Title: Anionic metabolites in hearts of young adult male mice (negative-ion targeted assay)

Whole hearts of 10-week-old male C57BL/6J mice given a sham PBS injection were extracted with methanol and measured by targeted HILIC LC-MS/MS in negative ion mode, which detects phosphorylated sugars, nucleotides, organic and fatty acids, and redox metabolites.

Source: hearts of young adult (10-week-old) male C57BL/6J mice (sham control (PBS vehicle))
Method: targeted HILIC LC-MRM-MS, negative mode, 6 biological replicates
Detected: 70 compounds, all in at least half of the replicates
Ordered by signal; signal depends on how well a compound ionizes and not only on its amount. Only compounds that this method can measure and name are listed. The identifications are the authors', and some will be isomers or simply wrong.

Glucose 6-phosphate
IMP
Hypoxanthine
AMP
Lactic acid
Glycerol 3-phosphate
Hexose phosphate
Ribose 5-phosphate
Adenine
Xanthine
Citrulline
Arachidonic acid
Pantothenic acid
Phosphoethanolamine
Glutathione
Glutathione disulfide
Sedoheptulose 7-phosphate
Ribulose 5-phosphate
Inositol
UDP-N-acetylglucosamine
Uracil
3-Hydroxybutyric acid
Linoleic acid
Allantoin
Uric acid
Fumaric acid
Glucose
N-Acetylaspartylglutamic acid
Cholesterol sulfate
UDP-Glucose
Lactose or Trehalose
N-Acetylneuraminic acid
Pseudouridine
2-Hydroxyisobutyric acid or 2-Hydroxybutyric acid
N-Acetylalanine
Adenylosuccinic acid
Arabitol or Xylitol
Indoxyl sulfate
Pyridoxal 5'-phosphate
Palmitic acid
CMP
Acetylphosphate
gamma-Aminobutyric acid
2-Aminoadipic acid
Azelaic acid
Xanthosine
3-Hydroxyisovaleric acid
N-Acetylglycine
4-Oxobutanoic acid or Acetoacetic acid or Isovaleric acid
Glucosamine 6-phosphate
Linolenic acid
Isovalerylglycine
Suberic acid
Orotic acid
Guanidoacetic acid
ADP
N-Formylmethionine
N-Acetylglutamic acid
Sucrose
Malondialdehyde
N-Carbamoyl-beta-alanine
dTMP
NADH
Cystathionine
Oxaloacetic acid
Mannitol
trans-Aconitic acid
NADP+
3-Hydroxy-3-methylglutaric acid
dCTP

Glucose 6-phosphate, IMP, hypoxanthine, AMP and lactate dominate, combining glycolytic intermediates with products of post-excision ATP degradation. Both reduced and oxidized glutathione are readily detected, as expected for an oxidative tissue like heart muscle.